**Glucocorticoid receptor (Nr3c1), Mus musculus**

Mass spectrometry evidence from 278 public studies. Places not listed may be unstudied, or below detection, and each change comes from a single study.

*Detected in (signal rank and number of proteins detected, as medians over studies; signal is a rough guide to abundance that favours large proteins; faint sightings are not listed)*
  mast cells | rank 1400 of 6600 (1 study)
  glomeruli | rank 1800 of 9700 (1 study)
  CT26 cells | rank 880 of 2100 (1 study)
  T cells | rank 1600 of 6100 (3 studies, 1400 to 4500)
  liver endothelial cells | rank 1400 of 4100 (1 study)
  MH22a cells | rank 1800 of 6300 (1 study)
  microglia | rank 1800 of 6300 (7 studies, 1600 to 3200)
  ML-1 cells | rank 1900 of 7000 (1 study)
  colon epithelial cells | rank 2000 of 7300 (2 studies)
  fibroblasts | rank 2200 of 7900 (1 study)
  induced regulatory T cells | rank 1500 of 3800 (1 study)
  forebrain excitatory neurons | rank 1700 of 4700 (1 study)
  spleen B cells | rank 1900 of 5900 (2 studies, 1700 to 2200)
  peritoneal exudate cells | rank 1700 of 4700 (1 study)
  podocytes | rank 2200 of 7400 (1 study)
  B cells | rank 2100 of 6800 (2 studies, 2000 to 2300)
  forebrain | rank 2200 of 7600 (1 study)
  nucleus pulposus | rank 1700 of 4300 (1 study)
  peritoneal mast cells | rank 1900 of 4700 (1 study)
  glomerular endothelial cells | rank 1700 of 4000 (1 study)
  liver sinusoidal endothelial cells | rank 2200 of 6500 (1 study)
  intestinal crypts | rank 1700 of 3800 (2 studies, 1500 to 1900)
  alveolar type 2 cells | rank 1700 of 3700 (1 study)
  preCFU-E bone marrow progenitors | rank 1900 of 4400 (1 study)
  kidney glomerulus | rank 2700 of 8800 (1 study)
  naive CD4+ T cells | rank 1900 of 4200 (2 studies, 1500 to 2200)
  intestinal organoids | rank 1900 of 4400 (2 studies, 1000 to 2800)
  preMegE bone marrow progenitors | rank 1900 of 4200 (1 study)
  lung fibroblasts | rank 2500 of 7100 (1 study)
  bone marrow neutrophils | rank 2000 of 4100 (2 studies, 1300 to 2600)
  thymus | rank 2700 of 7800 (3 studies, 1500 to 3600)
  MutuDC cells | rank 2500 of 6400 (1 study)
  C2C12 cells | rank 2700 of 7200 (1 study)
  hepatoma cells | rank 2900 of 8600 (1 study)
  B16-F10 cells | rank 2700 of 7400 (1 study)
  diaphragm | rank 2500 of 6100 (1 study)
  glomerulus | rank 2600 of 6300 (3 studies, 2000 to 3100)
  lung | rank 2600 of 6300 (13 studies, middle half 2100 to 3000)
  femur | rank 2600 of 6200 (1 study)
  thalamus | rank 3100 of 8800 (1 study)
  peritoneal macrophages | rank 2700 of 6800 (1 study)
  cortical thymic epithelial cells | rank 1800 of 2900 (1 study)
  mesangial cells | rank 2000 of 3500 (1 study)
  hepatocytes | rank 2900 of 7600 (3 studies, 2000 to 4500)
  muscle-tendon junction | rank 2000 of 3400 (1 study)
  colon epithelium (Mus musculus with Citrobacter rodentium) | rank 2700 of 6300 (1 study)
  gonadal adipose tissue | rank 2700 of 6400 (1 study)
  LLC cells | rank 2500 of 5500 (1 study)
  fetal liver HSPCs | rank 2000 of 3300 (1 study)
  large intestine | rank 2900 of 7300 (1 study)
  tendon | rank 2100 of 3600 (1 study)
  CLU177 cells | rank 2200 of 4100 (1 study)
  NIH-3T3 cells | rank 2400 of 4900 (7 studies, 1000 to 3100)
  splenic red pulp macrophages | rank 2800 of 6400 (1 study)
  embryo head | rank 3000 of 7400 (1 study)
  paw skin | rank 3000 of 6900 (2 studies, 2800 to 3100)
  spinal cord macrophages | rank 3300 of 8400 (1 study)
  skeletal muscle | rank 2900 of 6500 (3 studies, 2000 to 4400)
  pelvis | rank 2800 of 6100 (1 study)
  Th2 cells | rank 3000 of 7200 (2 studies, 2900 to 3200)
  cortex | rank 3000 of 6700 (1 study)
  AML cells | rank 2800 of 5600 (1 study)
  γδT17 cells | rank 2900 of 6100 (1 study)
  blood myeloid cells | rank 2900 of 6000 (1 study)
  intestine | rank 3300 of 7800 (2 studies, 2800 to 3800)
  activated B cells | rank 3400 of 7800 (2 studies, 2900 to 3800)
  MIN6 cells | rank 3500 of 8300 (1 study)
  embryonic fibroblasts | rank 3100 of 6600 (16 studies, middle half 2700 to 3700)
  inhibitory forebrain neurons | rank 2400 of 3800 (1 study)
  stomach | rank 3400 of 7700 (3 studies, 3100 to 3800)
  GT1-7 cells | rank 2400 of 3700 (1 study)
  E0771 cells | rank 3000 of 6000 (1 study)
  pancreatic islets | rank 3300 of 7200 (4 studies, 2900 to 3500)
  CD4+ T cells | rank 3300 of 7100 (7 studies, 1600 to 3900)
  subcutaneous white adipose tissue | rank 3100 of 6100 (3 studies, 2500 to 3500)
  sciatic nerve | rank 3300 of 7000 (3 studies, 3200 to 3500)
  thoracic aorta | rank 3500 of 7900 (1 study)
  brain endothelial cells | rank 2900 of 5500 (3 studies, 1800 to 3100)
  cecum | rank 2500 of 4200 (1 study)
  astrocytes | rank 3100 of 6200 (1 study)
  aorta | rank 2700 of 4600 (2 studies, 2600 to 2700)
  natural killer cells | rank 2700 of 4600 (1 study)
  liver | rank 3000 of 5700 (43 studies, middle half 2800 to 3500)
  spleen | rank 3500 of 7800 (8 studies, middle half 2300 to 3900)
  prefrontal cortex | rank 3200 of 6200 (3 studies, 2800 to 4500)
  bone marrow pro/pre-B cells | rank 2600 of 4200 (1 study)
  lung neutrophils | rank 2600 of 4200 (1 study)
  bone marrow | rank 3600 of 7600 (2 studies, 2700 to 4500)
  heart left ventricle | rank 3000 of 5100 (1 study)
  forearm bone | rank 3300 of 6400 (1 study)
  cerebral cortex | rank 3400 of 6600 (5 studies, 2800 to 4000)
  cortical GFP-negative cells | rank 2900 of 4700 (1 study)
  liver-recruited macrophages | rank 2900 of 4600 (1 study)
  striatum | rank 3400 of 6500 (4 studies, 3300 to 3600)
  right atrium | rank 3100 of 5500 (2 studies, 2700 to 3600)
  activated CD4+ T cells | rank 2900 of 4600 (2 studies, 2400 to 3300)
  retina | rank 3400 of 6500 (4 studies, 3000 to 4000)
  cerebellum | rank 3500 of 6900 (3 studies, 3400 to 4200)
  left atrium | rank 3100 of 5300 (2 studies, 2800 to 3400)
  AML12 cells | rank 2700 of 4100 (1 study)
  skin fibroblasts | rank 3200 of 5400 (1 study)
  subcutaneous adipose tissue | rank 4000 of 8700 (1 study)
  heart | rank 3100 of 4900 (5 studies, 2800 to 3500)
  pancreatic epithelial cells | rank 3200 of 5400 (1 study)
  bone marrow-derived macrophages | rank 3500 of 6300 (6 studies, 2300 to 4100)
  epididymal white adipose tissue | rank 3700 of 6700 (2 studies, 3300 to 4100)
  blood progenitor cells | rank 4100 of 8300 (1 study)
  brown adipose tissue | rank 3300 of 5300 (4 studies, 2700 to 4700)
  spinal cord stem cell cultures | rank 3200 of 4900 (1 study)
  nucleus accumbens | rank 3300 of 5400 (1 study)
  left ventricle | rank 3100 of 4800 (2 studies, 3100 to 3200)
  macrophages | rank 3400 of 5500 (2 studies, 3100 to 3600)
  small intestine | rank 3500 of 6000 (2 studies)
  immortalized bone marrow-derived macrophages | rank 3200 of 4900 (2 studies, 2000 to 4300)
  calvarial osteoblasts | rank 3200 of 4800 (1 study)
  CD8+ T cells | rank 3800 of 6800 (9 studies, middle half 3000 to 4400)
  visceral adipose tissue | rank 4300 of 8700 (1 study)
  right ventricle | rank 3200 of 4900 (2 studies, 3100 to 3300)
  cytotoxic T cells | rank 3800 of 6700 (4 studies, 3000 to 4700)
  IMG microglial cells | rank 4100 of 7700 (2 studies, 3900 to 4200)
  marginal zone B cells | rank 3200 of 4900 (1 study)
  splenic marginal zone B cells | rank 3200 of 4900 (1 study)
  cultured microglia | rank 3900 of 7000 (1 study)
  ileum | rank 3600 of 6100 (1 study)
  BMA3.1A7 cells | rank 3500 of 5500 (1 study)
  gonadal white adipocytes | rank 4100 of 7600 (1 study)
  Hepa 1-6 cells | rank 4200 of 7800 (1 study)
  kidney | rank 3900 of 6700 (9 studies, middle half 3800 to 4200)
  bEnd.3 cells | rank 3500 of 5300 (2 studies, 3400 to 3500)
  proximal colon | rank 3700 of 5900 (1 study)
  hippocampus | rank 3500 of 5200 (5 studies, 2700 to 4500)
  pancreas | rank 4100 of 7400 (2 studies, 3700 to 4600)
  lymph node T cells | rank 4100 of 7000 (1 study)
  colon | rank 4700 of 9400 (2 studies, 4500 to 4900)
  embryonic stem cells | rank 3800 of 5600 (1 study)
  intestinal epithelial cells | rank 4300 of 7300 (1 study)
  brain | rank 4400 of 7500 (10 studies, middle half 4100 to 4600)
  spinal cord | rank 4400 of 6900 (1 study)
  tenocytes | rank 4100 of 6200 (1 study)
  distal colon | rank 4100 of 6000 (1 study)
  hematopoietic progenitor cells | rank 4300 of 6600 (1 study)
  adipose tissue | rank 4400 of 6500 (1 study)
  ovary | rank 4800 of 7900 (1 study)
  spermatogonia | rank 4700 of 7300 (1 study)
  spermatocytes | rank 4800 of 7000 (1 study)
  dorsal root ganglion | rank 5500 of 8800 (2 studies, 5200 to 5800)
  testis | rank 5900 of 8600 (1 study)

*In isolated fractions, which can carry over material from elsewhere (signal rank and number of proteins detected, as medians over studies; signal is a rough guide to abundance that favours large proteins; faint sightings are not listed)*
  liver, pericentric heterochromatin | rank 570 of 2100 (1 study)
  bone marrow, cytoplasm | rank 2200 of 8000 (1 study)
  brain microvessels, microvascular fragments | rank 2600 of 9100 (1 study)

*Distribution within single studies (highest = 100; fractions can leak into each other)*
  glomerular endothelial cells 100, mesangial cells 66, podocytes 23
  thymus 100, spleen 33, lung 9
  microglia 100, cultured microglia 12, BV-2 cells 3
  lung 100, spleen 83, subcutaneous white adipose tissue 82, gonadal adipose tissue 71, down to kidney 37
  paw skin 100, sciatic nerve 83, dorsal root ganglion 39, dorsal spinal cord 19

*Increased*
  LPS (48 h) vs untreated, wild type, in bone marrow-derived macrophages from mice: 3.3× (n=3)
  Emc3 knockout vs floxed control, in brown adipose tissue of mice: 2.1× (n=3)
  Usp30 knockout vs wild type, IL-2 maintained, in in vitro activated cytotoxic T lymphocytes from mouse, maintained in IL-2: 1.7× (n=4)
  day 4 neutrophils vs day 0 progenitors, control cells, in neutrophils differentiated from mouse Hoxb8 cells for 4 days vs mouse Hoxb8 cell-derived progenitors, before differentiation: 3.3× (n=3)
  differentiated enterocyte-like state (Wnt inhibition with IWP-2) vs crypt-like state (Wnt stimulation with CHIR99021), in mini-gut organoids grown from mouse Lgr5+ intestinal stem cells in Matrigel: 2.8× (n=3)
  differentiated (Wnt inhibition, IWP-2) vs crypt-like (Wnt stimulation, CHIR99021), in mini-gut organoids grown in Matrigel from mouse Lgr5+ intestinal stem cells: 2.7× (n=3)
  Neisseria OMVs (50 µg/mL, 24 h) vs PBS, in mouse macrophages in culture: 1.6× (n=3)
  poly(I:C) (10 µg/ml, 24 h) vs untrained, in macrophages differentiated in culture from mouse Hoxb8 progenitors with M-CSF: 1.6× (n=4)
  Ndufs4 knockout vs non-targeting control, in allograft tumors of mouse melanoma cells grown in C57BL/6 mice: 1.4× (n=4)
  IFN-γ and LPS (24 h) vs untreated, in mouse RAW264.7 macrophage cell line: 2.6× (n=3, technical repeats)

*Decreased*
  LPS + IL-4 stimulation vs naive, in primary B cells from mouse lymph nodes, activated in culture: 2.7× (n=3)
  activated vs naive, in primary B cells from mouse lymph nodes: 2.2× (n=3)
  LPS and IL-4 (24 h) vs naive, in CD19+ B cells sorted from lymph nodes of adult C57BL/6 mice: 1.5× (n=3)
  anti-CD40 (40 h) vs naive, in B cells purified from lymph nodes of adult C57BL/6 mice: 1.6× (n=3)
  anti-CD40 + IL-4 (40 h) vs naive, in B cells purified from lymph nodes of adult C57BL/6 mice: 3.7× (n=3)
  anti-IgM (40 h) vs naive, in B cells purified from lymph nodes of adult C57BL/6 mice: 2.3× (n=3)
  anti-IgM + anti-CD40 (40 h) vs naive, in B cells purified from lymph nodes of adult C57BL/6 mice: 2.8× (n=3); this study has 2 more such comparisons
  5 uM corticosterone (24 h) vs medium control, in mouse brain endothelial bEnd.3 cells: 2.5× (n=5)
  leukemia with heterozygous mutant IL7R vs control pro/pre-B cells, in sorted CD45-intermediate B220-intermediate IgM-negative pro- and pre-B cell precursors from bone marrow of mice: 3.5× (n=3)
  CD3/CD28 activation for 24 h vs non-stimulated, empty vector, in primary CD4+ T cells from mice transduced with an empty vector: 1.6× (n=4)
  CD3/CD28 activation for 48 h vs non-stimulated, empty vector, in primary CD4+ T cells from mice transduced with an empty vector: 1.6× (n=4)
  CD3/CD28 stimulation for 48 h vs not stimulated, Foxk1 knockout, in CD8+ T cells from wild-type mice: 1.9× (n=4)
  120 h vs 0 h, in mouse embryonic stem cell-derived gastruloids: quantified only in 0 h (n=3)
  6-AN/Cys@ZIF-8 (24 h) vs untreated, in mouse Hepa1-6 hepatoma cells: 1.7× (n=4)
  sepsis-associated acute kidney injury vs sepsis without kidney injury, both 24 h after LPS, in kidney of adult male C57BL/6 mice: 1.6× (n=6)
  Slc6a6 (TauT) knockout vs wild type, in Lin-negative leukemia stem cells sorted from spleens of leukemic mice: 2.2× (n=5)
  liver-specific Lonp1 knockout vs wild type, in liver of mice: 2.1× (n=3)
  IgE and IL-4 vs untreated, in cultured primary mouse mast cells: 1.6× (n=4)
  IL-4 and IL-33 vs untreated, in cultured primary mouse mast cells: 1.7× (n=4)
  IgE, IL-4 and IL-33 vs untreated, in cultured primary mouse mast cells: 2× (n=4)
  Cln3Δex7/8 homozygous vs control, at 12 months of age, in acutely isolated (CD11b MACS) microglia from mice: 1.7× (n=4)
  valinomycin vs vehicle, in mouse NIH-3T3 fibroblasts: 3.3× (n=3)
  zygotene vs leptotene spermatocytes, in sorted male germ cells from mouse testis: 2.3× (n=3)

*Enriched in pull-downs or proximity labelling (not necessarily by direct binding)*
  anti-GR pull-down vs IgG pull-down, in wild-type cells, in anti-GR ChIP pull-downs from mouse embryonic fibroblasts: quantified only in wild-type GR (n=3)
  HNF1B pull-down vs IgG control, in chromatin immunoprecipitates from formaldehyde-crosslinked kidney of C57BL/6N mice: 2.8× (n=4)
  GR ChIP vs IgG ChIP, low-fat diet, in anti-GR chromatin pull-downs from liver of mice on a low-fat diet vs anti-IgG chromatin pull-downs from liver of mice on a low-fat diet: quantified only in LF GR (n=3)
  GR ChIP vs IgG ChIP, high-fat diet, in anti-GR chromatin pull-downs from liver of mice on a high-fat diet vs anti-IgG chromatin pull-downs from liver of mice on a high-fat diet: quantified only in HF GR (n=3)
  anti-PER2 immunoprecipitation vs IgG control, wild-type extract, in immunoprecipitates from liver nuclear extracts of mice: 2.3× (n=2)
  PROX1 pull-down vs IgG control, in chromatin immunoprecipitates from formaldehyde-crosslinked liver of C57BL/6N mice: 5.6× (n=4)
  PROX1 pull-down vs control IgG, in anti-PROX1 and control IgG chromatin pull-downs from crosslinked nuclear extracts of liver of adult C57BL/6N mice: quantified only in PROX1 (n=4)

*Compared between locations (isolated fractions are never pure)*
  kidney vs liver, ZT4, in Mus musculus nuclear extract: 4.1× lower (n=3)
  kidney vs liver, ZT10, in Mus musculus nuclear extract: 2.5× lower (n=3)
  pericentric heterochromatin vs whole nuclei, liver, in Mus musculus liver: 24× higher (n=3)
  liver vs brain, in Mus musculus: 1.4× higher (n=2)
  lung vs liver, ZT7, in Mus musculus nuclear extract: 1.6× higher (n=3)
  pDC vs cDC1, in Mus musculus: 1.9× higher (n=4)
  podocytes vs endothelial cells, in Mus musculus: 3.5× lower (n=5)
  thymus vs spleen, in Mus musculus: 2.6× higher (n=3)

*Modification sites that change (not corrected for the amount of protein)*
  S284 phosphorylation (P06537): HBSS starvation (1 h) vs fed DMEM, in ULK1-re-expressing cells, in ULK1/ULK2 double knockout mouse embryonic fibroblasts: 2.1× lower (n=5)
  S524 phosphorylation (P06537): 32 °C vs 37 °C, both in 350 mOsm/l medium, in quiescent primary lung fibroblasts from mice, grown to confluence in culture: 1.4× lower (n=2)
  T168 phosphorylation (P06537): EPO vs untreated, wild-type JAK2, in mouse Ba/F3 pro-B cells expressing JAK2: 2.6× higher (n=4)
  T168 phosphorylation (P06537): ruxolitinib and EPO vs EPO alone, wild-type JAK2, in mouse Ba/F3 pro-B cells expressing JAK2: 2.5× lower (n=4)
  T168 phosphorylation (P06537): 32 °C vs 37 °C, both in 350 mOsm/l medium, in quiescent primary lung fibroblasts from mice, grown to confluence in culture: 1.6× lower (n=2)